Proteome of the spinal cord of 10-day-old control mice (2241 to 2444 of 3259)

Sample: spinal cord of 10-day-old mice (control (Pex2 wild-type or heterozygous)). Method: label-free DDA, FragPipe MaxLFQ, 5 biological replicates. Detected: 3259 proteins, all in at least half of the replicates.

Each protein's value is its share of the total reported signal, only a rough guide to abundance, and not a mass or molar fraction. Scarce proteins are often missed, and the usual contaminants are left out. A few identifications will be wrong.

2241. Exog [Q8C163] — 38 ppm
2242. Tecpr1 [Q80VP0] — 38 ppm
2243. Gopc [Q8BH60] — 38 ppm
2244. Aarsd1 [Q3THG9] — 38 ppm
2245. Afdn [Q9QZQ1] — 38 ppm
2246. Magi1 [Q6RHR9] — 38 ppm
2247. Ppm1b [P36993] — 38 ppm
2248. Syt7 [Q9R0N7] — 38 ppm
2249. Mat2b [Q99LB6] — 38 ppm
2250. Eml4 [Q3UMY5] — 38 ppm
2251. Myo1d [Q5SYD0] — 37 ppm
2252. Cluh [Q5SW19] — 37 ppm
2253. Plxna1 [P70206] — 37 ppm
2254. Pmpca [Q9DC61] — 37 ppm
2255. Aplp1 [Q03157] — 37 ppm
2256. Rpl37a [P61514] — 37 ppm, seen in 3 of 5
2257. Fntb [Q8K2I1] — 37 ppm
2258. Pon2 [Q62086] — 37 ppm
2259. Rbbp9 [O88851] — 37 ppm
2260. Vps13c [Q8BX70] — 37 ppm
2261. Coro7 [Q9D2V7] — 37 ppm
2262. Gclc [P97494] — 37 ppm
2263. Arl6 [O88848] — 37 ppm, seen in 4 of 5
2264. Rlbp1 [Q9Z275] — 37 ppm
2265. Adgrl3 [Q80TS3] — 37 ppm
2266. Cyfip1 [Q7TMB8] — 37 ppm
2267. Atg7 [Q9D906] — 37 ppm
2268. Ssbp1 [Q9CYR0] — 37 ppm, seen in 4 of 5
2269. Gtf2i [Q9ESZ8] — 37 ppm
2270. Pnn [O35691] — 37 ppm
2271. Cers1 [P27545] — 37 ppm, seen in 3 of 5
2272. Crat [P47934] — 37 ppm
2273. Abhd17b [Q7M759] — 37 ppm, seen in 4 of 5
2274. Bckdhb [Q6P3A8] — 37 ppm
2275. Cavin1 [O54724] — 37 ppm, seen in 4 of 5
2276. Enah [Q03173] — 37 ppm
2277. Nudt2 [P56380] — 37 ppm
2278. Fam3c [Q91VU0] — 37 ppm, seen in 4 of 5
2279. Nadk2 [Q8C5H8] — 37 ppm
2280. Sec13 [Q9D1M0] — 37 ppm, seen in 4 of 5
2281. Inpp5a [Q7TNC9] — 37 ppm
2282. Sdf2 [Q9DCT5] — 37 ppm
2283. Vps36 [Q91XD6] — 37 ppm
2284. Prrc2a [Q7TSC1] — 37 ppm
2285. Tars3 [Q8BLY2] — 37 ppm
2286. Elmo1 [Q8BPU7] — 37 ppm
2287. Pmm2 [Q9Z2M7] — 36 ppm
2288. Gabrb3 [P63080] — 36 ppm
2289. Uap1 [Q91YN5] — 36 ppm
2290. Homer1 [Q9Z2Y3] — 36 ppm
2291. Slc8a2 [Q8K596] — 36 ppm
2292. Sqstm1 [Q64337] — 36 ppm
2293. Hnrnpul1 [Q8VDM6] — 36 ppm
2294. Ak5 [Q920P5] — 36 ppm
2295. Zyg11b [Q3UFS0] — 36 ppm
2296. Efr3b [Q6ZQ18] — 36 ppm
2297. Atxn2l [Q7TQH0] — 36 ppm
2298. Sord [Q64442] — 36 ppm
2299. Cntn2 [Q61330] — 36 ppm
2300. Ppp1r11 [Q8K1L5] — 36 ppm
2301. Sort1 [Q6PHU5] — 36 ppm
2302. Nasp [Q99MD9] — 36 ppm
2303. Bzw2 [Q91VK1] — 36 ppm
2304. Anxa3 [O35639] — 36 ppm
2305. Rasgrf1 [P27671] — 36 ppm
2306. Adpgk [Q8VDL4] — 36 ppm
2307. Ndufb8 [Q9D6J5] — 36 ppm
2308. Aldh1b1 [Q9CZS1] — 36 ppm
2309. Mycbp2 [Q7TPH6] — 36 ppm
2310. Pdlim5 [Q8CI51] — 36 ppm
2311. Sec61g [P60060] — 36 ppm, seen in 4 of 5
2312. Lactb [Q9EP89] — 36 ppm
2313. Tomm34 [Q9CYG7] — 36 ppm
2314. Gpaa1 [Q9WTK3] — 36 ppm
2315. Anxa7 [Q07076] — 36 ppm
2316. Nagk [Q9QZ08] — 36 ppm
2317. Snf8 [Q9CZ28] — 36 ppm, seen in 3 of 5
2318. Tkfc [Q8VC30] — 36 ppm
2319. FAM120A [Q6A0A9] — 36 ppm
2320. Erlec1 [Q8VEH8] — 36 ppm
2321. Sel1l [Q9Z2G6] — 36 ppm
2322. Ppp2r5b [Q6PD28] — 35 ppm
2323. Acbd3 [Q8BMP6] — 35 ppm
2324. Wdr13 [Q91V09] — 35 ppm
2325. Tbc1d10b [Q8BHL3] — 35 ppm
2326. Rexo2 [Q9D8S4] — 35 ppm
2327. Uba6 [Q8C7R4] — 35 ppm
2328. Abhd4 [Q8VD66] — 35 ppm
2329. Pigt [Q8BXQ2] — 35 ppm
2330. Ephb2 [P54763] — 35 ppm, seen in 4 of 5
2331. Dcun1d1 [Q9QZ73] — 35 ppm
2332. Mccc1 [Q99MR8] — 35 ppm
2333. Prrc2c [Q3TLH4] — 35 ppm
2334. Timm17b [Q9Z0V7] — 35 ppm
2335. Lamc1 [P02468] — 35 ppm
2336. Selenbp1 [P17563] — 35 ppm
2337. Rock2 [P70336] — 35 ppm
2338. Ipo4 [Q8VI75] — 35 ppm
2339. Metap1 [Q8BP48] — 35 ppm
2340. Nacad [Q5SWP3] — 35 ppm
2341. Pym1 [Q8CHP5] — 35 ppm
2342. Gamt [O35969] — 35 ppm
2343. Stam [P70297] — 35 ppm
2344. Plxnb1 [Q8CJH3] — 35 ppm
2345. Clpx [Q9JHS4] — 34 ppm
2346. Ssrp1 [Q08943] — 34 ppm
2347. Arsb [P50429] — 34 ppm
2348. Khdrbs3 [Q9R226] — 34 ppm, seen in 3 of 5
2349. Rragc [Q99K70] — 34 ppm
2350. Pitrm1 [Q8K411] — 34 ppm
2351. Lgalsl [Q8VED9] — 34 ppm
2352. Sema4a [Q62178] — 34 ppm, seen in 4 of 5
2353. Epn2 [Q8CHU3] — 34 ppm
2354. Mrpl15 [Q9CPR5] — 34 ppm
2355. Kif5a [P33175] — 34 ppm
2356. Snrnp40 [Q6PE01] — 34 ppm
2357. Kpna6 [O35345] — 34 ppm
2358. Get4 [Q9D1H7] — 34 ppm
2359. Tp53bp1 [P70399] — 34 ppm
2360. Pde4d [Q01063] — 34 ppm
2361. Pdpr [Q7TSQ8] — 34 ppm
2362. Kctd8 [Q50H33] — 34 ppm
2363. Mrpl45 [Q9D0Q7] — 34 ppm
2364. Ampd3 [O08739] — 34 ppm
2365. Cryzl1 [Q921W4] — 34 ppm
2366. Sugp2 [Q8CH09] — 34 ppm
2367. Exoc1 [Q8R3S6] — 34 ppm, seen in 4 of 5
2368. Pcna [P17918] — 34 ppm
2369. Eif2b4 [Q61749] — 34 ppm
2370. Tcea1 [P10711] — 34 ppm
2371. Dtna [Q9D2N4] — 34 ppm
2372. Arfip1 [G5E8V9] — 34 ppm
2373. Elp2 [Q91WG4] — 34 ppm
2374. Isca1 [Q9D924] — 34 ppm
2375. Hsd17b11 [Q9EQ06] — 34 ppm
2376. Memo1 [Q91VH6] — 34 ppm
2377. Neo1 [P97798] — 34 ppm
2378. Pex14 [Q9R0A0] — 34 ppm
2379. Psme2 [P97372] — 34 ppm
2380. Mrpl46 [Q9EQI8] — 34 ppm
2381. Rab33a [P97950] — 34 ppm
2382. Lrrc57 [Q9D1G5] — 34 ppm
2383. Mrpl4 [Q9DCU6] — 34 ppm
2384. Usp10 [P52479] — 34 ppm
2385. Arhgef2 [Q60875] — 34 ppm
2386. Hpca [P84075] — 34 ppm, seen in 4 of 5
2387. Hccs [P53702] — 34 ppm
2388. Smarcc2 [Q6PDG5] — 33 ppm
2389. Rnf214 [Q8BFU3] — 33 ppm
2390. Pmm1 [O35621] — 33 ppm
2391. Osbpl6 [Q8BXR9] — 33 ppm
2392. Tspyl4 [Q8VD63] — 33 ppm
2393. Vtn [P29788] — 33 ppm
2394. Tjp2 [Q9Z0U1] — 33 ppm
2395. Usp19 [Q3UJD6] — 33 ppm
2396. Vasp [P70460] — 33 ppm
2397. Smu1 [Q3UKJ7] — 33 ppm
2398. Rab12 [P35283] — 33 ppm
2399. Entpd2 [O55026] — 33 ppm
2400. Ankmy2 [Q3TPE9] — 33 ppm
2401. Nrbp1 [Q99J45] — 33 ppm
2402. Rnmt [Q9D0L8] — 33 ppm
2403. Kcnc3 [Q63959] — 33 ppm
2404. Avl9 [Q80U56] — 33 ppm, seen in 4 of 5
2405. Dnajc3 [Q91YW3] — 33 ppm
2406. Mtmr1 [Q9Z2C4] — 33 ppm, seen in 4 of 5
2407. Tdrkh [Q80VL1] — 33 ppm
2408. Adgrl1 [Q80TR1] — 33 ppm
2409. Tsr2 [Q8C8T8] — 33 ppm, seen in 4 of 5
2410. Snph [Q80U23] — 33 ppm
2411. Acin1 [Q9JIX8] — 33 ppm
2412. Ankfy1 [Q810B6] — 33 ppm
2413. Ethe1 [Q9DCM0] — 33 ppm
2414. Nudt9 [Q8BVU5] — 33 ppm
2415. Edc4 [Q3UJB9] — 33 ppm
2416. Cpeb3 [Q7TN99] — 33 ppm, seen in 4 of 5
2417. Stau2 [Q8CJ67] — 33 ppm
2418. Grm7 [Q68ED2] — 33 ppm
2419. Stxbp5l [Q5DQR4] — 33 ppm
2420. Wasf3 [Q8VHI6] — 33 ppm
2421. Mpdu1 [Q9R0Q9] — 33 ppm
2422. Vamp4 [O70480] — 32 ppm, seen in 4 of 5
2423. Naa10 [Q9QY36] — 32 ppm
2424. Celf1 [P28659] — 32 ppm
2425. Agfg1 [Q8K2K6] — 32 ppm
2426. Txnrd2 [Q9JLT4] — 32 ppm
2427. Dnajb1 [Q9QYJ3] — 32 ppm
2428. Ptpra [P18052] — 32 ppm
2429. Pick1 [Q62083] — 32 ppm
2430. Cfb [P04186] — 32 ppm
2431. Eno3 [P21550] — 32 ppm, seen in 4 of 5
2432. Mrpl40 [Q9Z2Q5] — 32 ppm
2433. Sec61a2 [Q9JLR1] — 32 ppm
2434. Vps16 [Q920Q4] — 32 ppm
2435. Mtmr9 [Q9Z2D0] — 32 ppm
2436. Gmppa [Q922H4] — 32 ppm, seen in 3 of 5
2437. Acss1 [Q99NB1] — 32 ppm
2438. Celf2 [Q9Z0H4] — 32 ppm
2439. Fkbp15 [Q6P9Q6] — 32 ppm
2440. Yif1b [Q9CX30] — 32 ppm
2441. Maob [Q8BW75] — 32 ppm
2442. Ero1a [Q8R180] — 32 ppm
2443. Armc6 [Q8BNU0] — 32 ppm
2444. Pnpo [Q91XF0] — 32 ppm